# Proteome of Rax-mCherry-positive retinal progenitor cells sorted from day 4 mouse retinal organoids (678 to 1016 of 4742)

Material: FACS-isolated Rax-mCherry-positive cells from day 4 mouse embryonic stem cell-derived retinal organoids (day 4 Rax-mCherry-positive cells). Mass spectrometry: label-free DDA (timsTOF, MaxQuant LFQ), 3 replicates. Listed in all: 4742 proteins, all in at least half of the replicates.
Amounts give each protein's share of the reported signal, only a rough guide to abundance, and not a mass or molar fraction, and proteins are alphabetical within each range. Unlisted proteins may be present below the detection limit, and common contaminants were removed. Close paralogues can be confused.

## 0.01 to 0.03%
* Abracl, Costars family protein ABRACL
* Acaa1a/Acaa1b, 3-ketoacyl-CoA thiolase A, peroxisomal
* Acp1, Low molecular weight phosphotyrosine protein phosphatase
* Actr1a, Alpha-centractin
* Actr2, Actin-related protein 2
* Adk, Adenosine kinase
* Afg2a, ATPase family gene 2 protein homolog A
* Agps, Alkyldihydroxyacetonephosphate synthase, peroxisomal
* Ahctf1, Protein ELYS
* Aimp2, Aminoacyl tRNA synthase complex-interacting multifunctional protein 2
* Akap12, A-kinase anchor protein 12
* Akap8, A-kinase anchor protein 8
* Akr1a1, Aldo-keto reductase family 1 member A1
* Aldh7a1, Alpha-aminoadipic semialdehyde dehydrogenase
* Ap2a2, AP-2 complex subunit alpha-2
* Ap2b1, AP-2 complex subunit beta
* Apeh, Acylamino-acid-releasing enzyme
* Aqr, RNA helicase aquarius
* Arcn1, Coatomer subunit delta
* Arhgef2, Rho guanine nucleotide exchange factor 2
* Arid1a, AT-rich interactive domain-containing protein 1A
* Arl3, ADP-ribosylation factor-like protein 3
* Arpc1a, Actin-related protein 2/3 complex subunit 1A
* Atp2a2, Sarcoplasmic/endoplasmic reticulum calcium ATPase 2
* Atp5pb, ATP synthase peripheral stalk subunit b, mitochondrial
* Atp5po, ATP synthase peripheral stalk subunit OSCP, mitochondrial
* Atxn2l, Ataxin 2-like
* Bag6, Large proline-rich protein BAG6
* Bcas2, Pre-mRNA-splicing factor SPF27
* Brix1, Ribosome biogenesis protein BRX1 homolog
* Btf3l4, Transcription factor BTF3 homolog 4
* Bzw1, eIF5-mimic protein 2
* Bzw2, eIF5-mimic protein 1
* Cand2, Cullin-associated NEDD8-dissociated protein 2
* Capza1, F-actin-capping protein subunit alpha-1
* Carhsp1, Calcium-regulated heat stable protein 1
* Cars1, Cysteine--tRNA ligase, cytoplasmic
* Cbr1, Carbonyl reductase [NADPH] 1
* Cdc16, Cell division cycle protein 16 homolog
* Cdk4, Cyclin-dependent kinase 4
* Ciapin1, Anamorsin
* Ckap4, Cytoskeleton-associated protein 4
* Clns1a, Methylosome subunit pICln
* Clta, Clathrin light chain A
* Cnpy2, Protein canopy homolog 2
* Copb1, Coatomer subunit beta
* Cope, Coatomer subunit epsilon
* Copg1, Coatomer subunit gamma-1
* Cops2, COP9 signalosome complex subunit 2
* Cops3, COP9 signalosome complex subunit 3
* Cops8, COP9 signalosome complex subunit 8
* Coro1c, Coronin-1C
* Cox5a, Cytochrome c oxidase subunit 5A, mitochondrial
* Cpsf1, Cleavage and polyadenylation specificity factor subunit 1
* Cpsf2, Cleavage and polyadenylation specificity factor subunit 2
* Cpsf3, Cleavage and polyadenylation specificity factor subunit 3
* Cpsf6, Cleavage and polyadenylation specificity factor subunit 6
* Crkl, Crk-like protein
* Crnkl1, Crooked neck-like protein 1
* Csnk2a2, Casein kinase II subunit alpha'
* Csnk2b, Casein kinase II subunit beta
* Cstf1, Cleavage stimulation factor subunit 1
* Cstf2, Cleavage stimulation factor subunit 2
* Ctbp1, C-terminal-binding protein 1
* Ctbp2, C-terminal-binding protein 2
* Ctcf, Transcriptional repressor CTCF
* Ctnnb1, Catenin beta-1
* Ctnnd1, Catenin delta-1
* Ctsb, Cathepsin B
* Ctsl, Procathepsin L
* Cul1, Cullin-1
* Cul2, Cullin-2
* Cul4b, Cullin-4B
* Cyb5r3, NADH-cytochrome b5 reductase 3
* Cyc1, Cytochrome c1, heme protein, mitochondrial
* Dcakd, Dephospho-CoA kinase domain-containing protein
* Dctn2, Dynactin subunit 2
* Ddah2, Putative hydrolase DDAH2
* Dhx36, ATP-dependent DNA/RNA helicase DHX36
* Dhx38, Pre-mRNA-splicing factor ATP-dependent RNA helicase PRP16
* Dkc1, H/ACA ribonucleoprotein complex subunit DKC1
* Dlat, Dihydrolipoyllysine-residue acetyltransferase component of pyruvate dehydrogenase complex, mitochondrial
* Dnajc7, DnaJ homolog subfamily C member 7
* Dnajc9, DnaJ homolog subfamily C member 9
* Dnm1l, Dynamin-1-like protein
* Dnmt3a, DNA (cytosine-5)-methyltransferase 3A
* Dnpep, Aspartyl aminopeptidase
* Dpf2, Zinc finger protein ubi-d4
* Dpysl3, Dihydropyrimidinase-related protein 3
* Dpysl4, Dihydropyrimidinase-related protein 4
* Drg1, Developmentally-regulated GTP-binding protein 1
* Dstn, Destrin
* Dync1i2, Cytoplasmic dynein 1 intermediate chain 2
* Dync1li1, Cytoplasmic dynein 1 light intermediate chain 1
* Dynll1, Dynein light chain 1, cytoplasmic
* Ecpas, Proteasome adapter and scaffold protein ECM29
* Ehd1, EH domain-containing protein 1
* Eif1, Eukaryotic translation initiation factor 1
* Eif1ax, Eukaryotic translation initiation factor 1A, X-chromosomal
* Eif2s2, Eukaryotic translation initiation factor 2 subunit 2
* Eif3m, Eukaryotic translation initiation factor 3 subunit M
* Eif4b, Eukaryotic translation initiation factor 4B
* Eif4g2, Eukaryotic translation initiation factor 4 gamma 2
* Eif5, Eukaryotic translation initiation factor 5
* Eloc, Elongin-C
* Elp3, Elongator complex protein 3
* Emc8, ER membrane protein complex subunit 8
* Epb41, Protein 4.1
* Eps15l1, Epidermal growth factor receptor substrate 15-like 1
* Erp29, Endoplasmic reticulum resident protein 29
* Etfa, Electron transfer flavoprotein subunit alpha, mitochondrial
* Exosc10, Exosome complex component 10
* Fam98b, Protein FAM98B
* Farsa, Phenylalanine--tRNA ligase alpha subunit
* Farsb, Phenylalanine--tRNA ligase beta subunit
* Fth1, Ferritin heavy chain
* Fto, Alpha-ketoglutarate-dependent dioxygenase FTO
* Fubp3, Far upstream element (FUSE) binding protein 3
* G3bp2, Ras GTPase-activating protein-binding protein 2
* G6pdx, Glucose-6-phosphate 1-dehydrogenase X
* Galk1, Galactokinase
* Gatad2a, Transcriptional repressor p66 alpha
* Gcsh, Glycine cleavage system H protein, mitochondrial
* Gemin5, Gem-associated protein 5
* Gfm1, Elongation factor G, mitochondrial
* Glod4, Glyoxalase domain-containing protein 4
* Glyr1, Cytokine-like nuclear factor N-PAC
* Gnb2, Guanine nucleotide-binding protein G(I)/G(S)/G(T) subunit beta-2
* Gnl3, Guanine nucleotide-binding protein-like 3
* Gps1, COP9 signalosome complex subunit 1
* Greb1l, GREB1-like protein
* Grpel1, GrpE protein homolog 1, mitochondrial
* Gtpbp4, GTP-binding protein 4
* Hars1, Histidine--tRNA ligase, cytoplasmic
* Hdac2, Histone deacetylase 2
* Heatr1, HEAT repeat-containing protein 1
* Hells, Lymphocyte-specific helicase
* Hnrnph2, Heterogeneous nuclear ribonucleoprotein H2
* Hpf1, Histone PARylation factor 1
* Hsd17b4, Peroxisomal multifunctional enzyme type 2
* Hspa14, Heat shock 70 kDa protein 14
* Huwe1, E3 ubiquitin-protein ligase HUWE1
* Ide, Insulin-degrading enzyme
* Idh3b, Isocitrate dehydrogenase
* Igf2r, Cation-independent mannose-6-phosphate receptor
* Impa1, Inositol monophosphatase 1
* Itgb1, Integrin beta-1
* Itpa, Inosine triphosphate pyrophosphatase
* Ivns1abp, Influenza virus NS1A-binding protein homolog
* Jpt2, Jupiter microtubule associated homolog 2
* Lbr, Delta(14)-sterol reductase LBR
* Ldhb, L-lactate dehydrogenase B chain
* Llgl1, Lethal(2) giant larvae protein homolog 1
* Lman1, Protein ERGIC-53
* Lrp1, Prolow-density lipoprotein receptor-related protein 1
* Lrrc40, Leucine-rich repeat-containing protein 40
* Lrrc47, Leucine-rich repeat-containing protein 47
* Lsm2, U6 snRNA-associated Sm-like protein LSm2
* Lsm4, U6 snRNA-associated Sm-like protein LSm4
* Lss, Lanosterol synthase
* Lyar, Cell growth-regulating nucleolar protein
* Magohb/Magoh, Protein mago nashi homolog 2
* Manf, Mesencephalic astrocyte-derived neurotrophic factor
* Map1b, Microtubule-associated protein 1B
* Marcks, Myristoylated alanine-rich C-kinase substrate
* Mcmbp, Mini-chromosome maintenance complex-binding protein
* Me2, NAD-dependent malic enzyme, mitochondrial
* Metap2, Methionine aminopeptidase 2
* Mrto4, mRNA turnover protein 4 homolog
* Mtap, S-methyl-5'-thioadenosine phosphorylase
* Myg1, MYG1 exonuclease
* Myh10, Myosin-10
* Myl12b, Myosin regulatory light chain 12B
* Myo1b, Unconventional myosin-Ib
* Naa50, N-alpha-acetyltransferase 50
* Nans, N-acetylneuraminate-9-phosphate synthase
* Napa, Alpha-soluble NSF attachment protein
* Ncapg, Non-SMC condensin I complex, subunit G
* Ncaph, Condensin complex subunit 2
* Ncbp1, Nuclear cap-binding protein subunit 1
* Ndufs1, NADH-ubiquinone oxidoreductase 75 kDa subunit, mitochondrial
* Ndufv1, NADH dehydrogenase [ubiquinone] flavoprotein 1, mitochondrial
* Nifk, MKI67 FHA domain-interacting nucleolar phosphoprotein
* Nipsnap1, Protein NipSnap homolog 1
* Nme1, Nucleoside diphosphate kinase A
* Nmt1, Glycylpeptide N-tetradecanoyltransferase 1
* Nop2, 28S rRNA (cytosine-C(5))-methyltransferase
* Nsdhl, Sterol-4-alpha-carboxylate 3-dehydrogenase, decarboxylating
* Nudcd2, NudC domain-containing protein 2
* Nup214, Nuclear pore complex protein Nup214
* Nup37, Nucleoporin Nup37
* Nup50, Nuclear pore complex protein Nup50
* Nup62, Nuclear pore glycoprotein p62
* Nvl, Nuclear valosin-containing protein-like
* Oat, Ornithine aminotransferase, mitochondrial
* Oga, Protein O-GlcNAcase
* Pabpn1, Polyadenylate-binding protein 2
* Pafah1b1, Platelet-activating factor acetylhydrolase IB subunit beta
* Pafah1b2, Platelet-activating factor acetylhydrolase IB subunit alpha2
* Pbdc1, Protein PBDC1
* Pbrm1, Protein polybromo-1
* Pdcd4, Programmed cell death protein 4
* Pdcd6ip, Programmed cell death 6-interacting protein
* Pdha1, Pyruvate dehydrogenase E1 component subunit alpha, somatic form, mitochondrial
* Pes1, Pescadillo homolog
* Pfdn2, Prefoldin subunit 2
* Pfdn5, Prefoldin subunit 5
* Pfkm, ATP-dependent 6-phosphofructokinase, muscle type
* Pgp, Glycerol-3-phosphate phosphatase
* Phf5a, PHD finger-like domain-containing protein 5A
* Phf6, PHD finger protein 6
* Pin1, Peptidyl-prolyl cis-trans isomerase NIMA-interacting 1
* Pitpnb, Phosphatidylinositol transfer protein beta isoform
* Plaa, Phospholipase A-2-activating protein
* Pogz, Pogo transposable element with ZNF domain
* Pold2, DNA polymerase delta subunit 2
* Poldip3, Polymerase delta-interacting protein 3
* Polr1a, DNA-directed RNA polymerase I subunit RPA1
* Polr2c, DNA-directed RNA polymerase II subunit RPB3
* Por, NADPH--cytochrome P450 reductase
* Ppp1r7, Protein phosphatase 1 regulatory subunit 7
* Ppp2r1b, Serine/threonine-protein phosphatase 2A 65 kDa regulatory subunit A beta isoform
* Ppp2r2d, Serine/threonine-protein phosphatase 2A 55 kDa regulatory subunit B delta isoform
* Ppp2r5d, Serine/threonine-protein phosphatase 2A 56 kDa regulatory subunit
* Ppp4c, Serine/threonine-protein phosphatase 4 catalytic subunit
* Prmt7, Protein arginine N-methyltransferase 7
* Prpf3, U4/U6 small nuclear ribonucleoprotein Prp3
* Prpf31, U4/U6 small nuclear ribonucleoprotein Prp31
* Psma3, Proteasome subunit alpha type-3
* Psmb7, Proteasome subunit beta type-7
* Psmd5, 26S proteasome non-ATPase regulatory subunit 5
* Psme3, Proteasome activator complex subunit 3
* Ptrh2, Peptidyl-tRNA hydrolase 2, mitochondrial
* Pum3, Pumilio homolog 3
* Pwp1, Periodic tryptophan protein 1 homolog
* Pygb, Glycogen phosphorylase, brain form
* Qki, KH domain-containing RNA-binding protein QKI
* Rab1a, Ras-related protein Rab-1A
* Rab7a, Ras-related protein Rab-7a
* Rad23b, UV excision repair protein RAD23 homolog B
* Raly, RNA-binding protein Raly
* Ranbp3, Ran-binding protein 3
* Rangap1, Ran GTPase-activating protein 1
* Rbm12, RNA-binding protein 12
* Rcn2, Reticulocalbin-2
* Rfc2, Replication factor C subunit 2
* Rfc4, Replication factor C subunit 4
* Rhoa, Transforming protein RhoA
* Rif1, Telomere-associated protein RIF1
* Rnf2, E3 ubiquitin-protein ligase RING2
* Rnh1, Ribonuclease inhibitor
* Rnmt, mRNA cap guanine-N(7) methyltransferase
* Rpf2, Ribosome production factor 2 homolog
* Rpl22l1, Ribosomal protein eL22-like 1
* Rpl29, Large ribosomal subunit protein eL29
* Rpl34, Large ribosomal subunit protein eL34
* Rpl35, Large ribosomal subunit protein uL29
* Rpl35a, Large ribosomal subunit protein eL33
* Rpl37a, Large ribosomal subunit protein eL43
* Rpl38, Large ribosomal subunit protein eL38
* Rps25, Small ribosomal subunit protein eS25
* Rps27l, Small ribosomal subunit protein eS27-like
* Rps29, Small ribosomal subunit protein uS14
* Rrm2, Ribonucleoside-diphosphate reductase subunit M2
* Rtn4, Reticulon-4
* RTRAF, RNA transcription, translation and transport factor protein
* Samhd1, Deoxynucleoside triphosphate triphosphohydrolase SAMHD1
* Sar1a, Small COPII coat GTPase SAR1A
* Sec23b, Protein transport protein Sec23B
* Seh1l, Nucleoporin SEH1
* Sephs1, Selenide, water dikinase 1
* Septin11, Septin-11
* Septin7, Septin-7
* Sf3a2, Splicing factor 3A subunit 2
* Sf3b2, Splicing factor 3B subunit 2
* Sf3b4, Splicing factor 3B subunit 4
* Sf3b6, Splicing factor 3B subunit 6
* Sgta, Small glutamine-rich tetratricopeptide repeat-containing protein alpha
* Sh3bgrl, Adapter Sh3bgrl
* Sh3gl1, Endophilin-A2
* Sin3a, Paired amphipathic helix protein Sin3a
* Skic8, Superkiller complex protein 8
* Slc2a1, Solute carrier family 2, facilitated glucose transporter member 1
* Slc2a3, Solute carrier family 2, facilitated glucose transporter member 3
* Smarcb1, SWI/SNF-related matrix-associated actin-dependent regulator of chromatin subfamily B member 1
* Smarcd1, SWI/SNF-related matrix-associated actin-dependent regulator of chromatin subfamily D member 1
* Smarce1, SWI/SNF-related matrix-associated actin-dependent regulator of chromatin subfamily E member 1
* Smc4, Structural maintenance of chromosomes protein 4
* Snrpb2, U2 small nuclear ribonucleoprotein B''
* Snrpc, U1 small nuclear ribonucleoprotein C
* Sptbn1, Spectrin beta chain, non-erythrocytic 1
* Srp72, Signal recognition particle subunit SRP72
* Srsf3, Serine/arginine-rich splicing factor 3
* Srsf9, Serine/arginine-rich splicing factor 9
* Stoml2, Stomatin-like protein 2, mitochondrial
* Sub1, Activated RNA polymerase II transcriptional coactivator p15
* Supt16h, FACT complex subunit SPT16
* Tbl1x, F-box-like/WD repeat-containing protein TBL1X
* Tcea1, Transcription elongation factor A protein 1
* Tial1, Nucleolysin TIAR
* Tln1, Talin-1
* Tomm34, Mitochondrial import receptor subunit TOM34
* Trip12, E3 ubiquitin-protein ligase TRIP12
* Tsfm, Elongation factor Ts, mitochondrial
* Tsr1, Pre-rRNA-processing protein TSR1 homolog
* Uba6, Ubiquitin-like modifier-activating enzyme 6
* Ubap2, Ubiquitin-associated protein 2
* Ube2v1, Ubiquitin-conjugating enzyme E2 variant 1
* Ube4b, Ubiquitin conjugation factor E4 B
* Ubqln1, Ubiquilin-1
* Ubqln2, Ubiquilin-2
* Uchl3/Uchl4, Ubiquitin carboxyl-terminal hydrolase isozyme L3
* Uchl5, Ubiquitin carboxyl-terminal hydrolase isozyme L5
* Ugdh, UDP-glucose 6-dehydrogenase
* Usp39, Ubiquitin carboxyl-terminal hydrolase 39
* Usp9x, Ubiquitin carboxyl-terminal hydrolase 9X
* Utp15, U3 small nucleolar RNA-associated protein 15 homolog
* Utp4, U3 small nucleolar RNA-associated protein 4 homolog
* Vbp1, Prefoldin subunit 3
* Vcl, Vinculin
* Vim, Vimentin
* Vps35, Vacuolar protein sorting-associated protein 35
* Vrk1, Serine/threonine-protein kinase VRK1
* Wdr1, WD repeat-containing protein 1
* Wdr12, Ribosome biogenesis protein WDR12
* Wdr3, WD repeat-containing protein 3
* Wdr36, WD repeat domain 36
* Wdr5, WD repeat-containing protein 5
* Wdr6, tRNA (34-2'-O)-methyltransferase regulator WDR6
* Wdr77, Methylosome protein WDR77
* Wiz, Widely-interspaced zinc finger motifs
* Xab2, Pre-mRNA-splicing factor SYF1
* Xpnpep1, Xaa-Pro aminopeptidase 1
* Xpo7, Exportin-7
* Yars1, Tyrosine--tRNA ligase, cytoplasmic
* Zfr, Zinc finger RNA-binding protein
* Zmym2, Zinc finger MYM-type protein 2
* Zmym4, Zinc finger MYM-type protein 4
* Znf462, Zinc finger protein 462